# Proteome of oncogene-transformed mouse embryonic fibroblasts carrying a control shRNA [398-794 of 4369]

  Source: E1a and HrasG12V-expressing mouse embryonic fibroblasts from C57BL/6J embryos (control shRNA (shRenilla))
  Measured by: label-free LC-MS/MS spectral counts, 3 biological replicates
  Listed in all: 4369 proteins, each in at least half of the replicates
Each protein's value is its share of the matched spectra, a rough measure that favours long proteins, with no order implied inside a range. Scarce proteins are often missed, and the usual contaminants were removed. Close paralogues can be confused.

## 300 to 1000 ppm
Acetoacetyl-CoA synthetase (Aacs); AP2-associated protein kinase 1 (Aak1); ATP-binding cassette sub-family E member 1 (Abce1); ATP-binding cassette sub-family F member 2 (Abcf2); Acetyl-CoA acetyltransferase, mitochondrial (Acat1); Acyl-coenzyme A thioesterase 9, mitochondrial (Acot9); Long-chain-fatty-acid--CoA ligase 4 (Acsl4); Alpha-centractin (Actr1a); Actin-related protein 2 (Actr2); Afadin (Afdn); Protein argonaute-2 (Ago2); Alkyldihydroxyacetonephosphate synthase, peroxisomal (Agps); AHNAK nucleoprotein 2 (Ahnak2); Activator of 90 kDa heat shock protein ATPase homolog 1 (Ahsa1); Apoptosis-inducing factor 1, mitochondrial (Aifm1); Aminoacyl tRNA synthase complex-interacting multifunctional protein 1 (Aimp1); Aldo-keto reductase family 1 member A1 (Akr1a1); Aldo-keto reductase family 1 member B1 (Akr1b1); Aldose reductase-related protein 2 (Akr1b8); Delta-1-pyrroline-5-carboxylate synthase (Aldh18a1); Aldehyde dehydrogenase, mitochondrial (Aldh2); Alpha-aminoadipic semialdehyde dehydrogenase (Aldh7a1); 4-trimethylaminobutyraldehyde dehydrogenase (Aldh9a1).
AMP deaminase 2 (Ampd2); Rabankyrin-5 (Ankfy1); Annexin A3 (Anxa3); Annexin A7 (Anxa7); AP-1 complex subunit beta-1 (Ap1b1); AP-1 complex subunit gamma-1 (Ap1g1); AP-2 complex subunit alpha-1 (Ap2a1); AP-3 complex subunit beta-1 (Ap3b1); AP-3 complex subunit delta-1 (Ap3d1); Acylamino-acid-releasing enzyme (Apeh); DNA repair nuclease/redox regulator APEX1 (Apex1); Apoptosis inhibitor 5 (Api5); Coatomer subunit delta (Arcn1); ADP-ribosylation factor 5 (Arf5); Rho GDP-dissociation inhibitor 1 (Arhgdia); Rho guanine nucleotide exchange factor 1 (Arhgef1); Rho guanine nucleotide exchange factor 2 (Arhgef2); Actin-related protein 2/3 complex subunit 1B (Arpc1b); Actin-related protein 2/3 complex subunit 2 (Arpc2); Argininosuccinate lyase (Asl); Argininosuccinate synthase (Ass1); Serine-protein kinase ATM (Atm); V-type proton ATPase catalytic subunit A (Atp6v1a).
V-type proton ATPase subunit B, brain isoform (Atp6v1b2); V-type proton ATPase subunit C 1 (Atp6v1c1); V-type proton ATPase subunit H (Atp6v1h); Transcriptional regulator ATRX (Atrx); Ataxin-2 (Atxn2); Ataxin-2-like protein (Atxn2l); BAR/IMD domain-containing adapter protein 2 (Baiap2); Bcl-2-associated transcription factor 1 (Bclaf1); MKIAA0187 protein (Bms1); 3'(2'),5'-bisphosphate nucleotidase 1 (Bpnt1); B-TFIID TATA-box binding protein associated factor 1 (Btaf1); Mitotic checkpoint protein BUB3 (Bub3); Bystin (Bysl); eIF5-mimic protein 2 (Bzw1); Caldesmon 1 (Cald1); Calumenin (Calu); Calpain-1 catalytic subunit (Capn1); Caprin-1 (Caprin1); Calpastatin (Cast); Cell division cycle and apoptosis regulator protein 1 (Ccar1); CCN family member 1 (Ccn1); CD2-associated protein (Cd2ap); Hsp90 co-chaperone Cdc37 (Cdc37).
Cell division cycle 5-like protein (Cdc5l); Parafibromin (Cdc73); Cyclin-dependent kinase 1 (Cdk1); Centrosomal protein of 170 kDa (Cep170); CLIP-associating protein 1 (Clasp1); Chloride intracellular channel protein 1 (Clic1); Chloride intracellular channel protein 4 (Clic4); Clathrin interactor 1 (Clint1); Cytosolic non-specific dipeptidase (Cndp2); COP9 signalosome complex subunit 2 (Cops2); COP9 signalosome complex subunit 3 (Cops3); COP9 signalosome complex subunit 5 (Cops5); COP9 signalosome complex subunit 6 (Cops6); Cleavage and polyadenylation specificity factor subunit 1 (Cpsf1); Cleavage and polyadenylation specificity factor subunit 2 (Cpsf2); Crk-like protein (Crkl); Citrate synthase, mitochondrial (Cs); Casein kinase II subunit alpha (Csnk2a1); Catenin alpha-1 (Ctnna1); Catenin delta-1 (Ctnnd1); Src substrate cortactin (Cttn); Cullin-2 (Cul2); Cullin-5 (Cul5).
Cullin-7 (Cul7); NADH-cytochrome b5 reductase 3 (Cyb5r3); Drebrin-like protein (Dbnl); ATP-dependent RNA helicase DDX18 (Ddx18); Probable ATP-dependent RNA helicase DDX20 (Ddx20); Probable ATP-dependent RNA helicase DDX23 (Ddx23); Probable ATP-dependent RNA helicase DDX27 (Ddx27); D-glutamate cyclase, mitochondrial (Dglucy); ATP-dependent RNA helicase DHX30 (Dhx30); ATP-dependent DNA/RNA helicase DHX36 (Dhx36); Protein diaphanous homolog 1 (Diaph1); Exosome complex exonuclease RRP44 (Dis3); H/ACA ribonucleoprotein complex subunit DKC1 (Dkc1); DnaJ homolog subfamily A member 2 (Dnaja2); Dipeptidyl peptidase 3 (Dpp3); Developmentally-regulated GTP-binding protein 1 (Drg1); Destrin (Dstn); Cytoplasmic dynein 1 light intermediate chain 1 (Dync1li1); Elongation factor 1-delta (Eef1d); Eukaryotic translation initiation factor 2A (Eif2a); Eukaryotic translation initiation factor 3 subunit D (Eif3d); Eukaryotic translation initiation factor 3 subunit F (Eif3f); Eukaryotic translation initiation factor 3 subunit H (Eif3h).
Eukaryotic translation initiation factor 3 subunit I (Eif3i); Eukaryotic translation initiation factor 3 subunit J-A (Eif3j1); Eukaryotic translation initiation factor 3 subunit M (Eif3m); Eukaryotic initiation factor 4A-III (Eif4a3); Eukaryotic translation initiation factor 4B (Eif4b); Zinc phosphodiesterase ELAC protein 2 (Elac2); Elongator complex protein 1 (Elp1); Endoplasmic reticulum resident protein 44 (Erp44); S-formylglutathione hydrolase (Esd); Extended synaptotagmin-1 (Esyt1); Eukaryotic peptide chain release factor subunit 1 (Etf1); Electron transfer flavoprotein subunit alpha, mitochondrial (Etfa); Exocyst complex component 4 (Exoc4); Exosome complex component 10 (Exosc10); Phenylalanine--tRNA ligase alpha subunit (Farsa); FAT atypical cadherin 1 (Fat1); rRNA 2'-O-methyltransferase fibrillarin (Fbl); Fumarate hydratase, mitochondrial (Fh); Peptidyl-prolyl cis-trans isomerase FKBP10 (Fkbp10); Protein flightless-1 homolog (Flii); pre-rRNA 2'-O-ribose RNA methyltransferase FTSJ3 (Ftsj3); K Homology domain-containing protein (Fubp3); RNA-binding protein FXR1 (Fxr1).
RNA-binding protein FXR2 (Fxr2); Galactokinase (Galk1); Rab GDP dissociation inhibitor alpha (Gdi1); ATPase GET3 (Get3); GRB10-interacting GYF protein 2 (Gigyf2); Glyoxalase domain-containing protein 4 (Glod4); Glutaredoxin-3 (Glrx3); Guanine nucleotide-binding protein G(i) subunit alpha-2 (Gnai2); Glutathione synthetase (Gss); Glutathione S-transferase Mu 2 (Gstm2); General transcription factor II-I (Gtf2i); GTP-binding protein 4 (Gtpbp4); G2 and S phase-expressed protein 1 (Gtse1); Histone H4 (H4c1); Histone deacetylase 1 (Hdac1); Hepatoma-derived growth factor (Hdgf); HEAT repeat-containing protein 5B (Heatr5b); E3 ubiquitin-protein ligase HECTD1 (Hectd1); Adenosine 5'-monophosphoramidase HINT1 (Hint1); Hexokinase-2 (Hk2); High mobility group protein B1 (Hmgb1); High mobility group nucleosome-binding domain-containing protein 5 (Hmgn5); Heterogeneous nuclear ribonucleoprotein A0 (Hnrnpa0).
Heterogeneous nuclear ribonucleoproteins C1/C2 (Hnrnpc); Heterogeneous nuclear ribonucleoprotein D0 (Hnrnpd); Heterogeneous nuclear ribonucleoprotein F (Hnrnpf); Heterogeneous nuclear ribonucleoprotein H (Hnrnph1); Heterogeneous nuclear ribonucleoprotein U-like protein 1 (Hnrnpul1); Heterogeneous nuclear ribonucleoprotein U-like protein 2 (Hnrnpul2); Hypoxanthine-guanine phosphoribosyltransferase (Hprt1); GTPase HRas (Hras); Peroxisomal multifunctional enzyme type 2 (Hsd17b4); Heat shock 70 kDa protein 14 (Hspa14); Heat shock 70 kDa protein 4L (Hspa4l); Isocitrate dehydrogenase [NADP], mitochondrial (Idh2); Isocitrate dehydrogenase (Idh3b); Insulin-like growth factor 2 mRNA-binding protein 3 (Igf2bp3); Interleukin enhancer-binding factor 2 (Ilf2); MICOS complex subunit Mic60 (Immt); Inverted formin-2 (Inf2); Integrin alpha-6 (Itga6); Kinesin-like protein KIF11 (Kif11); Kinesin-like protein KIF2A (Kif2a); Kelch domain-containing protein 4 (Klhdc4); Kinetochore-associated protein 1 (Kntc1); Importin subunit alpha-3 (Kpna4).
Laminin subunit beta-1 (Lamb1); La-related protein 7 (Larp7); DNA ligase 3 (Lig3); Lamin-B1 (Lmnb1); Lon protease homolog, mitochondrial (Lonp1); Prolow-density lipoprotein receptor-related protein 1 (Lrp1); Leucine-rich repeat-containing protein 47 (Lrrc47); Leucine-rich repeat flightless-interacting protein 1 (Lrrfip1); Putative RNA-binding protein Luc7-like 2 (Luc7l2); Mitogen-activated protein kinase 1 (Mapk1); Microtubule-associated protein RP/EB family member 1 (Mapre1); Lactadherin (Mfge8); Myosin phosphatase Rho-interacting protein (Mprip); Metastasis-associated protein MTA2 (Mta2); S-methyl-5'-thioadenosine phosphorylase (Mtap); Monofunctional C1-tetrahydrofolate synthase, mitochondrial (Mthfd1l); Major vault protein (Mvp); Myelin expression factor 2 (Myef2); MYG1 exonuclease (Myg1); N-alpha-acetyltransferase 25, NatB auxiliary subunit (Naa25); Nucleosome assembly protein 1-like 4 (Nap1l4); RNA cytidine acetyltransferase (Nat10); Nuclear cap-binding protein subunit 1 (Ncbp1).
Nck-associated protein 1 (Nckap1); NADH-ubiquinone oxidoreductase 75 kDa subunit, mitochondrial (Ndufs1); Nucleoside diphosphate kinase A (Nme1); Glycylpeptide N-tetradecanoyltransferase 1 (Nmt1); Nucleolar and coiled-body phosphoprotein 1 (Nolc1); BOS complex subunit NOMO1 (Nomo1); Non-POU domain-containing octamer-binding protein (Nono); 28S rRNA (cytosine-C(5))-methyltransferase (Nop2); Nucleolar protein 58 (Nop58); Nuclear protein localization protein 4 homolog (Nploc4); Nucleobindin-1 (Nucb1); Nuclear migration protein nudC (Nudc); Nuclear pore complex protein Nup107 (Nup107); Nuclear pore complex protein Nup153 (Nup153); Nucleoporin NUP188 (Nup188); Nuclear pore complex protein Nup214 (Nup214); Nuclear valosin-containing protein-like (Nvl); Obscurin-like protein 1 (Obsl1); UDP-N-acetylglucosamine--peptide N-acetylglucosaminyltransferase 110 kDa subunit (Ogt); Obg-like ATPase 1 (Ola1); Ubiquitin thioesterase OTUB1 (Otub1); Platelet-activating factor acetylhydrolase IB subunit beta (Pafah1b1); Bifunctional phosphoribosylaminoimidazole carboxylase/phosphoribosylaminoimidazole succinocarboxamide synthetase (Paics).
Serine/threonine-protein kinase PAK 2 (Pak2); Proliferating cell nuclear antigen (Pcna); Protein disulfide-isomerase A6 (Pdia6); PDZ and LIM domain protein 1 (Pdlim1); PDZ and LIM domain protein 5 (Pdlim5); Sister chromatid cohesion protein PDS5 homolog B (Pds5b); Pyridoxal-dependent decarboxylase domain-containing protein 1 (Pdxdc1); Phosphatidylethanolamine-binding protein 1 (Pebp1); Proline-, glutamic acid- and leucine-rich protein 1 (Pelp1); ATP-dependent 6-phosphofructokinase, muscle type (Pfkm); ATP-dependent 6-phosphofructokinase, platelet type (Pfkp); 6-phosphogluconate dehydrogenase, decarboxylating (Pgd); Phosphopentomutase (Pgm2); Phosphatidylinositol transfer protein beta isoform (Pitpnb); Presequence protease, mitochondrial (Pitrm1); Perilipin-3 (Plin3); Protein PML (Pml); Pinin (Pnn); DNA polymerase alpha catalytic subunit (Pola1); DNA-directed RNA polymerase II subunit RPB1 (Polr2a); DNA-directed RNA polymerase II subunit RPB2 (Polr2b); Processing of 1, ribonuclease P/MRP family, (S. cerevisiae) (Pop1); Protein phosphatase methylesterase 1 (Ppme1).
Protein phosphatase 1 regulatory subunit 12A (Ppp1r12a); Serine/threonine-protein phosphatase 2A catalytic subunit beta isoform (Ppp2cb); Serine/threonine-protein phosphatase 2A 55 kDa regulatory subunit B alpha isoform (Ppp2r2a); Serine/threonine-protein phosphatase 2A 56 kDa regulatory subunit (Ppp2r5d); Serine/threonine-protein phosphatase 5 (Ppp5c); Peroxiredoxin-2 (Prdx2); Peroxiredoxin-4 (Prdx4); Peroxiredoxin-6 (Prdx6); Protein arginine N-methyltransferase 5 (Prmt5); U4/U6 small nuclear ribonucleoprotein Prp3 (Prpf3); Ribose-phosphate pyrophosphokinase 2 (Prps2); Prosaposin (Psap); Proteasome subunit alpha type-1 (Psma1); Proteasome subunit alpha type-4 (Psma4); Proteasome subunit alpha type-6 (Psma6); Proteasome subunit beta type-1 (Psmb1); Proteasome subunit beta type-5 (Psmb5); 26S proteasome regulatory subunit 4 (Psmc1); 26S proteasome non-ATPase regulatory subunit 12 (Psmd12); 26S proteasome non-ATPase regulatory subunit 5 (Psmd5); 26S proteasome non-ATPase regulatory subunit 7 (Psmd7); Proteasome activator complex subunit 1 (Psme1); Proteasome activator complex subunit 3 (Psme3).
Prothymosin alpha (Ptma); Tyrosine-protein phosphatase non-receptor type 11 (Ptpn11); Tyrosine-protein phosphatase non-receptor type 23 (Ptpn23); Rab3 GTPase-activating protein non-catalytic subunit (Rab3gap2); Rab GTPase-activating protein 1 (Rabgap1); Ankycorbin (Rai14); GTP-binding nuclear protein Ran (Ran); Rap1 GTPase-GDP dissociation stimulator 1 (Rap1gds1); Ras GTPase-activating protein 1 (Rasa1); RNA-binding protein 14 (Rbm14); RNA-binding protein 25 (Rbm25); RNA-binding protein 39 (Rbm39); RNA binding motif protein, X-linked-like-1 (Rbmxl1); Protein RCC2 (Rcc2); Reticulocalbin-2 (Rcn2); Radixin (Rdx); Transforming protein RhoA (Rhoa); Aminopeptidase B (Rnpep); Rho-associated protein kinase 2 (Rock2); Replication protein A 70 kDa DNA-binding subunit (Rpa1); Large ribosomal subunit protein uL16 (Rpl10); Large ribosomal subunit protein uL1 (Rpl10a); Large ribosomal subunit protein eL18 (Rpl18).
Large ribosomal subunit protein uL18 (Rpl5); Large ribosomal subunit protein eL6 (Rpl6); Large ribosomal subunit protein uL30 (Rpl7); Large ribosomal subunit protein eL8 (Rpl7a); Large ribosomal subunit protein uL10 (Rplp0); Dolichyl-diphosphooligosaccharide--protein glycosyltransferase subunit 2 (Rpn2); Small ribosomal subunit protein eS12 (Rps12); Small ribosomal subunit protein uS5 (Rps2); Small ribosomal subunit protein eS1 (Rps3a); Small ribosomal subunit protein uS7 (Rps5); Ribosomal protein S6 kinase alpha-3 (Rps6ka3); Small ribosomal subunit protein eS8 (Rps8); Ribonucleoside-diphosphate reductase large subunit (Rrm1); Ribonucleoside-diphosphate reductase subunit M2 (Rrm2); Ribosomal L1 domain-containing protein 1 (Rsl1d1); Reticulon-4 (Rtn4); SUMO-activating enzyme subunit 1 (Sae1); Scaffold attachment factor B1 (Safb); Deoxynucleoside triphosphate triphosphohydrolase SAMHD1 (Samhd1); U4/U6.U5 tri-snRNP-associated protein 1 (Sart1); Spliceosome associated factor 3, U4/U6 recycling protein (Sart3); Sec1 family domain-containing protein 1 (Scfd1); N-terminal kinase-like protein (Scyl1).
Succinate dehydrogenase [ubiquinone] flavoprotein subunit, mitochondrial (Sdha); Protein transport protein Sec23B (Sec23b); SEC23-interacting protein (Sec23ip); SEC24 homolog B, COPII coat complex component (Sec24b); Septin-11 (Septin11); Septin-7 (Septin7); Serpin B6 (Serpinb6); Protein SET (Set); Splicing factor 1 (Sf1); Splicing factor 3A subunit 3 (Sf3a3); Serine hydroxymethyltransferase, cytosolic (Shmt1); Superkiller complex protein 8 (Skic8); Electrogenic aspartate/glutamate antiporter SLC25A12, mitochondrial (Slc25a12); ADP/ATP translocase 2 (Slc25a5); Amino acid transporter heavy chain SLC3A2 (Slc3a2); SWI/SNF-related matrix-associated actin-dependent regulator of chromatin subfamily A member 4 (Smarca4); U1 small nuclear ribonucleoprotein 70 kDa (Snrnp70); SNW domain-containing protein 1 (Snw1); Sorting nexin-2 (Snx2); Superoxide dismutase [Cu-Zn] (Sod1); Sepiapterin reductase (Spr); Spermidine synthase (Srm); Signal recognition particle subunit SRP68 (Srp68).
Signal recognition particle subunit SRP72 (Srp72); SRSF protein kinase 1 (Srpk1); Serine/arginine-rich splicing factor 1 (Srsf1); Lupus La protein homolog (Ssb); FACT complex subunit SSRP1 (Ssrp1); Cohesin subunit SA-2 (Stag2); Serine-threonine kinase receptor-associated protein (Strap); Symplekin (Sympk); Heterogeneous nuclear ribonucleoprotein Q (Syncrip); Transaldolase (Taldo1); TAR DNA-binding protein 43 (Tardbp); TBC1 domain family member 15 (Tbc1d15); Treacle protein (Tcof1); Testin (Tes); Testis-expressed protein 10 (Tex10); THO complex subunit 2 (Thoc2); Tight junction protein 1 (Tjp1); Lamina-associated polypeptide 2, isoforms alpha/zeta (Tmpo); 182 kDa tankyrase-1-binding protein (Tnks1bp1); Transportin-3 (Tnpo3); Tropomyosin alpha-1 chain (Tpm1); Tropomyosin 3, related sequence 7 (Tpm3-rs7); Heat shock protein 75 kDa, mitochondrial (Trap1).
Transformation/transcription domain-associated protein (Trrap); Elongation factor Tu, mitochondrial (Tufm); Thioredoxin domain-containing protein 5 (Txndc5); Thioredoxin-like protein 1 (Txnl1); Thioredoxin reductase 1, cytoplasmic (Txnrd1); Splicing factor U2AF 65 kDa subunit (U2af2); U2 snRNP-associated SURP motif-containing protein (U2surp); Ubiquilin-2 (Ubqln2); E3 ubiquitin-protein ligase UBR2 (Ubr2); E3 ubiquitin-protein ligase UBR5 (Ubr5); Ubiquitin carboxyl-terminal hydrolase isozyme L3 (Uchl3); Ubiquitin carboxyl-terminal hydrolase 14 (Usp14); Ubiquitin carboxyl-terminal hydrolase 15 (Usp15); Ubiquitin carboxyl-terminal hydrolase 4 (Usp4); Small subunit processome component 20 homolog (Utp20); Synaptic vesicle membrane protein VAT-1 homolog (Vat1); Non-selective voltage-gated ion channel VDAC1 (Vdac1); Vacuolar protein sorting-associated protein 29 (Vps29); Tryptophan--tRNA ligase, cytoplasmic (Wars1); WD repeat-containing protein 18 (Wdr18); WD repeat-containing protein 3 (Wdr3); Serine/threonine-protein kinase WNK1 (Wnk1); Xaa-Pro aminopeptidase 1 (Xpnpep1).
X-ray repair cross-complementing protein 6 (Xrcc6); 5'-3' exoribonuclease 2 (Xrn2); Y-box-binding protein 1 (Ybx1); 14-3-3 protein theta (Ywhaq); Zinc finger protein ZPR1 (Zpr1); Zyxin (Zyx).